**Mus musculus Acads (Short-chain specific acyl-CoA dehydrogenase, mitochondrial) (entries 1 to 250 of 500)**

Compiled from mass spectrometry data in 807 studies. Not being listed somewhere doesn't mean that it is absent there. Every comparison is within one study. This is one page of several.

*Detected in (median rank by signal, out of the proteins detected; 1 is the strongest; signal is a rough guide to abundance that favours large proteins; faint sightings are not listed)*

• kidney tubules — no. 77 of 6100 (2 studies, 75 to 79)
• adipose tissue — no. 89 of 6500 (1 study)
• brown adipose tissue — no. 78 of 3800 (12 studies, middle half 55 to 110)
• large intestine — no. 120 of 7300 (1 study)
• colon epithelium (Mus musculus with Citrobacter rodentium) — no. 120 of 6300 (1 study)
• left ventricle — no. 110 of 4600 (7 studies, 60 to 150)
• right ventricle — no. 120 of 4800 (4 studies, 68 to 140)
• proximal colon — no. 140 of 5900 (1 study)
• intestinal epithelial cells — no. 150 of 7300 (1 study)
• right atrium — no. 140 of 5500 (2 studies, 97 to 180)
• gonadal adipose tissue — no. 160 of 6400 (1 study)
• hepatoma cells — no. 190 of 8600 (1 study)
• gonadal white adipocytes — no. 190 of 7600 (1 study)
• subcutaneous white adipose tissue — no. 170 of 6100 (3 studies, 170 to 220)
• heart infarct border zone — no. 120 of 2900 (1 study)
• left atrium — no. 170 of 5300 (2 studies, 120 to 210)
• heart — no. 140 of 3300 (39 studies, middle half 120 to 180)
• hepatocytes — no. 150 of 3600 (6 studies, 55 to 670)
• kidney — no. 170 of 4600 (29 studies, middle half 120 to 220)
• liver — no. 170 of 4300 (99 studies, middle half 140 to 230)
• cardiomyocytes — no. 100 of 1600 (4 studies, 78 to 120)
• cecum — no. 170 of 4200 (1 study)
• subcutaneous adipose tissue — no. 210 of 6200 (2 studies, 190 to 240)
• heart left ventricle — no. 140 of 2500 (8 studies, middle half 100 to 160)
• Y1 cells — no. 170 of 3400 (1 study)
• distal colon — no. 220 of 6000 (1 study)
• colon absorptive progenitor cells — no. 120 of 1600 (1 study)
• visceral adipose tissue — no. 250 of 6300 (2 studies, 180 to 320)
• reprogrammed hepatocytes — no. 200 of 3800 (1 study)
• small intestine — no. 230 of 5200 (3 studies, 200 to 760)
• colon epithelial cells — no. 230 of 4700 (5 studies, 75 to 1600)
• kidney (Mus musculus with Mouse kidney parvovirus) — no. 150 of 2100 (1 study)
• type II pneumocytes — no. 140 of 1600 (1 study)
• colon crypt stem cells — no. 140 of 1600 (1 study)
• muscle — no. 210 of 3500 (3 studies, 200 to 300)
• splenic red pulp macrophages — no. 290 of 6400 (1 study)
• colon enterocytes — no. 140 of 1500 (1 study)
• primary hepatocytes — no. 290 of 4900 (2 studies, 170 to 420)
• soleus muscle — no. 250 of 3500 (8 studies, middle half 200 to 320)
• glomeruli — no. 430 of 9700 (1 study)
• extensor digitorum longus muscle — no. 260 of 3400 (2 studies, 230 to 280)
• quadriceps muscle — no. 260 of 3100 (3 studies, 250 to 430)
• epididymal white adipose tissue — no. 330 of 4800 (5 studies, 200 to 380)
• hematopoietic stem cells — no. 340 of 5100 (2 studies, 190 to 490)
• liver-recruited macrophages — no. 330 of 4600 (1 study)
• diaphragm — no. 380 of 6100 (1 study)
• microglia — no. 370 of 5600 (10 studies, middle half 270 to 490)
• hematopoietic progenitor cells — no. 400 of 6600 (1 study)
• kidney cortex — no. 210 of 1700 (2 studies, 110 to 310)
• cardiac outflow tract — no. 410 of 6200 (1 study)
• skeletal muscle — no. 300 of 3200 (17 studies, middle half 220 to 410)
• ovary — no. 440 of 6900 (2 studies, 420 to 470)
• colon — no. 310 of 3300 (12 studies, middle half 240 to 420)
• stomach — no. 480 of 7700 (3 studies, 340 to 710)
• submandibular gland — no. 350 of 3900 (1 study)
• small intestine epithelium — no. 370 of 4200 (2 studies, 240 to 500)
• gastric epithelial cells — no. 390 of 4400 (1 study)
• tibialis anterior muscle — no. 260 of 1900 (4 studies, 200 to 300)
• CGR8 cells — no. 470 of 6000 (1 study)
• cultured microglia — no. 510 of 7000 (1 study)
• KP-1 cells — no. 380 of 3600 (1 study)
• jejunum — no. 420 of 4500 (4 studies, 340 to 2800)
• triceps brachii muscle — no. 280 of 2000 (1 study)
• mIMCD-3 cells — no. 450 of 5100 (2 studies, 370 to 520)
• preosteoclasts — no. 470 of 5600 (1 study)
• colon secretory progenitor cells — no. 210 of 1100 (1 study)
• colon (Mus musculus with Citrobacter rodentium) — no. 450 of 4700 (1 study)
• cortical GFP-negative cells — no. 410 of 3900 (2 studies, 250 to 580)
• thymus — no. 590 of 7800 (3 studies, 570 to 1200)
• thoracic aorta — no. 460 of 4400 (2 studies, 180 to 750)
• mini-oocytes — no. 560 of 6000 (1 study)
• blood progenitor cells — no. 650 of 8300 (1 study)
• gastrocnemius muscle — no. 380 of 2700 (7 studies, 260 to 480)
• Hoxb8-derived macrophages — no. 530 of 5100 (2 studies, 500 to 550)
• neural stem cells — no. 470 of 4000 (3 studies, 300 to 1300)
• osteoclasts — no. 440 of 3400 (1 study)
• muscle-tendon junction — no. 440 of 3400 (1 study)
• skeletal muscle fibers — no. 310 of 1700 (2 studies, 130 to 490)
• podocytes — no. 570 of 5500 (2 studies, 560 to 570)
• bone marrow inflammatory monocytes — no. 650 of 6700 (1 study)
• colonic mucus — no. 310 of 1500 (1 study)
• pancreatic cancer organoids — no. 570 of 5100 (1 study)
• kidney medullary cells — no. 530 of 4200 (1 study)
• primary myoblasts — no. 580 of 5000 (2 studies, 430 to 720)
• astrocytes — no. 670 of 6800 (2 studies, 480 to 860)
• colon tuft cells — no. 240 of 830 (1 study)
• pulmonary artery smooth muscle cells — no. 390 of 2200 (1 study)
• peritoneal mast cells — no. 580 of 4700 (1 study)
• mesangial cells — no. 500 of 3500 (1 study)
• N9 microglia — no. 680 of 6300 (1 study)
• aorta — no. 450 of 2800 (6 studies, 260 to 950)
• glomerulus — no. 550 of 4200 (5 studies, 300 to 1700)
• lung fibroblasts — no. 720 of 7100 (1 study)
• Renca cells — no. 260 of 920 (1 study)
• alveolar macrophages — no. 550 of 4000 (1 study)
• aortic root — no. 440 of 2400 (1 study)
• gonadal white adipose tissue — no. 290 of 1000 (1 study)
• EpH4 cells — no. 390 of 1800 (1 study)
• cortical astrocytes — no. 750 of 6500 (1 study)
• intestinal crypts — no. 590 of 4100 (1 study)
• forebrain — no. 810 of 7600 (1 study)
• AML12 cells — no. 600 of 4100 (3 studies, 550 to 710)
• IMG microglial cells — no. 830 of 7700 (2 studies, 820 to 840)
• somites — no. 820 of 7500 (1 study)
• flexor digitorum brevis muscle — no. 390 of 1700 (1 study)
• activated B cells — no. 840 of 7800 (2 studies, 700 to 980)
• mast cells — no. 780 of 6600 (1 study)
• peritoneal macrophages — no. 800 of 6800 (1 study)
• intestinal organoids — no. 650 of 4600 (3 studies, 630 to 820)
• C2C12 myotubes — no. 590 of 3700 (4 studies, 320 to 820)
• ileum — no. 600 of 3800 (2 studies, 570 to 640)
• neuroblastoma tumor — no. 890 of 8200 (2 studies, 720 to 1000)
• NCU10K cells — no. 590 of 3600 (1 study)
• preMegE bone marrow progenitors — no. 650 of 4200 (1 study)
• preCFU-E bone marrow progenitors — no. 660 of 4400 (1 study)
• anterior presomitic mesoderm — no. 870 of 7500 (1 study)
• bone marrow-derived dendritic cells (Mus musculus with Murine coronavirus) — no. 510 of 2600 (1 study)
• rectus femoris muscle — no. 520 of 2700 (1 study)
• tendon — no. 620 of 3600 (1 study)
• sublingual gland — no. 640 of 3900 (1 study)
• pancreas — no. 860 of 7000 (3 studies, 650 to 1200)
• spinal cord neural stem cells — no. 760 of 5400 (1 study)
• glomerular endothelial cells — no. 660 of 4000 (1 study)
• natural killer cells — no. 710 of 4600 (2 studies, 650 to 770)
• fibroblasts — no. 850 of 6400 (2 studies, 820 to 890)
• posterior presomitic mesoderm — no. 920 of 7400 (1 study)
• bEnd.3 cells — no. 790 of 5300 (2 studies, 740 to 840)
• AML cells — no. 810 of 5600 (1 study)
• MEF cells — no. 770 of 5100 (1 study)
• alveolar type 2 cells — no. 670 of 3700 (1 study)
• Hoxb8-FL cells — no. 560 of 2600 (1 study)
• T cells — no. 790 of 5100 (4 studies, 400 to 1800)
• γδT17 cells — no. 870 of 6100 (1 study)
• midbrain — no. 800 of 5100 (1 study)
• macrophages — no. 830 of 5500 (2 studies, 680 to 970)
• KPK cells — no. 680 of 3700 (1 study)
• lung adenocarcinoma cells — no. 840 of 5500 (1 study)
• marginal zone B cells — no. 800 of 4900 (1 study)
• spleen B cells — no. 890 of 5900 (2 studies, 840 to 930)
• splenic marginal zone B cells — no. 810 of 4900 (1 study)
• CD4+ T cells — no. 900 of 6100 (9 studies, middle half 790 to 1300)
• iKras PDAC cells — no. 830 of 5100 (1 study)
• C2C12 cells — no. 910 of 6100 (2 studies, 730 to 1100)
• sciatic nerve — no. 940 of 6400 (5 studies, 590 to 1400)
• B16 cells — no. 880 of 5600 (1 study)
• spleen — no. 960 of 6600 (11 studies, middle half 700 to 1200)
• gastruloids — no. 840 of 5000 (1 study)
• bone marrow — no. 800 of 4400 (4 studies, 670 to 1100)
• immortalized macrophages — no. 710 of 3400 (2 studies, 550 to 870)
• lineage-negative bone marrow cells — no. 790 of 4000 (1 study)
• cancer-associated fibroblasts — no. 930 of 5500 (1 study)
• kidney glomerulus — no. 1200 of 8800 (1 study)
• B16-F10 cells — no. 1100 of 7400 (1 study)
• LM3 cells — no. 960 of 5800 (1 study)
• lymph node fibroblastic reticular cells — no. 670 of 2800 (1 study)
• testis — no. 920 of 5200 (9 studies, middle half 850 to 1200)
• dorsal root ganglion macrophages — no. 550 of 1900 (1 study)
• pluripotent stem cells — no. 1100 of 7000 (1 study)
• LSK hematopoietic stem and progenitor cells — no. 510 of 1500 (1 study)
• cortical cultures — no. 850 of 4200 (1 study)
• lung — no. 980 of 5700 (19 studies, middle half 850 to 1200)
• prostate — no. 720 of 3100 (2 studies, 590 to 850)
• pancreatic islets — no. 990 of 5700 (6 studies, 570 to 1300)
• blastocyst — no. 860 of 4300 (4 studies, 610 to 1400)
• small cell lung cancer cells — no. 1000 of 5700 (1 study)
• brain endothelial cells — no. 800 of 3700 (6 studies, 420 to 1100)
• LLC cells — no. 990 of 5500 (1 study)
• spinal cord macrophages — no. 1200 of 8400 (1 study)
• peritoneal exudate cells — no. 940 of 4700 (1 study)
• intestine — no. 1100 of 6000 (4 studies, 790 to 1700)
• NIH-3T3 cells — no. 960 of 4600 (8 studies, middle half 790 to 1500)
• lacrimal gland — no. 550 of 1500 (1 study)
• nucleus pulposus — no. 940 of 4300 (1 study)
• cortical cultures (Mus musculus with Human alphaherpesvirus 1) — no. 920 of 4100 (1 study)
• bone marrow-derived dendritic cells — no. 770 of 2900 (2 studies, 460 to 1100)
• spinal cord stem cell cultures — no. 1000 of 4900 (1 study)
• feces (microbial community with Mus musculus) — no. 400 of 750 (1 study)
• inhibitory forebrain neurons — no. 900 of 3800 (1 study)
• ML-1 cells — no. 1200 of 7000 (1 study)
• B cells — no. 1100 of 6000 (3 studies, 1100 to 1800)
• back skin — no. 890 of 3600 (1 study)
• full-grown oocytes — no. 920 of 3800 (2 studies, 880 to 970)
• Neuro-2a cells — no. 1100 of 5200 (4 studies, 820 to 2000)
• paw skin — no. 1300 of 6900 (2 studies, 1200 to 1300)
• cytotoxic T cells — no. 1200 of 6600 (5 studies, 1200 to 1700)
• bone marrow-derived macrophages — no. 910 of 3600 (13 studies, middle half 730 to 1000)
• Hepa 1-6 cells — no. 1200 of 6100 (2 studies, 1100 to 1300)
• head — no. 1200 of 5800 (1 study)
• fetal liver HSPCs — no. 940 of 3800 (1 study)
• CD8+ T cells — no. 1200 of 6500 (15 studies, middle half 920 to 1400)
• Paneth cells — no. 1000 of 4600 (1 study)
• bone marrow monocytes — no. 1000 of 4100 (1 study)
• E0771 cells — no. 1200 of 6000 (1 study)
• BV-2 cells — no. 1200 of 6000 (5 studies, 690 to 2500)
• spleen T cells — no. 920 of 3300 (1 study)
• dorsal root ganglion — no. 1400 of 7900 (3 studies, 820 to 1600)
• Th2 cells — no. 1300 of 7200 (2 studies, 1300 to 1400)
• lung tumor — no. 1100 of 5000 (2 studies, 950 to 1300)
• muscle satellite cells — no. 830 of 2700 (1 study)
• hepatocellular carcinoma tumor — no. 530 of 1100 (1 study)
• activated splenocytes — no. 1200 of 5000 (1 study)
• Paneth cells (Mus musculus with Salmonella enterica) — no. 1100 of 4600 (1 study)
• RAW264.7 cells — no. 1200 of 4900 (5 studies, 660 to 1300)
• embryonic stem cells — no. 1200 of 5000 (25 studies, middle half 960 to 1400)
• naive CD8+ T cells — no. 1200 of 4700 (2 studies, 890 to 1400)
• skin fibroblasts — no. 1200 of 5400 (1 study)
• Hoxb8 progenitor cells — no. 1200 of 4800 (1 study)
• calvaria — no. 1200 of 4600 (1 study)
• cortico-hippocampal neurons — no. 1100 of 3800 (1 study)
• pelvis — no. 1400 of 6100 (1 study)
• leukemia stem cells — no. 1400 of 6100 (2 studies, 1300 to 1500)
• superior mesenteric artery — no. 880 of 2400 (1 study)
• aortic arch — no. 790 of 1900 (2 studies, 720 to 850)
• BMA3.1A7 cells — no. 1300 of 5500 (1 study)
• forearm bone — no. 1400 of 6400 (1 study)
• ear dermis — no. 800 of 2000 (1 study)
• abscess interface (Mus musculus with Staphylococcus aureus) — no. 850 of 2200 (1 study)
• calvarial osteoblasts — no. 1300 of 4800 (1 study)
• naive CD4+ T cells — no. 1100 of 3800 (3 studies, 980 to 1300)
• monocytic MDSCs — no. 810 of 1900 (1 study)
• trachea — no. 680 of 1300 (1 study)
• pre-B cells — no. 1100 of 3000 (2 studies, 1000 to 1100)
• back skin dermis — no. 840 of 1900 (1 study)
• embryo — no. 1400 of 5400 (2 studies, 1000 to 1900)
• T-cell blasts — no. 1300 of 4100 (1 study)
• tail tendon — no. 950 of 2300 (1 study)
• muscle stem cells — no. 1500 of 5900 (2 studies, 1300 to 1700)
• C2C12 myoblasts — no. 820 of 1700 (1 study)
• pancreatic epithelial cells — no. 1400 of 5400 (1 study)
• pericytes — no. 1400 of 5000 (1 study)
• tenocytes — no. 1600 of 6200 (1 study)
• liver endothelial cells — no. 1300 of 4100 (1 study)
• bone marrow pro/pre-B cells — no. 1300 of 4200 (1 study)
• embryonic fibroblasts — no. 1400 of 5000 (25 studies, middle half 940 to 1600)
• activated CD4+ T cells — no. 1400 of 4600 (2 studies, 1100 to 1600)
• bone marrow-derived macrophages (Mus musculus with Mycobacterium avium) — no. 940 of 2100 (1 study)
• spermatogonia — no. 1600 of 5900 (2 studies, 960 to 2200)
• ileum (Mus musculus with Schistosoma mansoni) — no. 680 of 1100 (1 study)
• femur — no. 1600 of 6200 (1 study)
• blood myeloid cells — no. 1600 of 6000 (1 study)
• MIN6 cells — no. 1600 of 5600 (2 studies, 780 to 2300)
• MutuDC cells — no. 1700 of 6400 (1 study)
• circle of Willis — no. 1300 of 4000 (1 study)
• oocytes — no. 1300 of 3600 (4 studies, 910 to 1400)
• embryo head — no. 1800 of 7400 (1 study)
• lymph node T cells — no. 1800 of 7000 (1 study)
• embryonic cerebral cortex — no. 1700 of 6200 (2 studies, 1300 to 2000)
• renal proximal tubule cells — no. 970 of 2000 (1 study)
• Pfa1 cells — no. 1400 of 4100 (1 study)
• skin — no. 1100 of 2600 (4 studies, 980 to 1200)